== Caenorhabditis elegans seld-1 Probable selenide, water dikinase ==

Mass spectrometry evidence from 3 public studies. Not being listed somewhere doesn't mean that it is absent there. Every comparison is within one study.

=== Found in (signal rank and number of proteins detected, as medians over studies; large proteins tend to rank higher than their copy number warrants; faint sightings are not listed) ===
* whole organism | no. 3600 of 5300 (1 study)

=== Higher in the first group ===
* ufd-3 mutant vs wild type, in whole Caenorhabditis elegans worms: 1.6-fold (n=3)

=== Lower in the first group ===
* day 6 vs day 0, wild type, in insoluble protein aggregates from Caenorhabditis elegans: quantified only in wt D0 (n=3)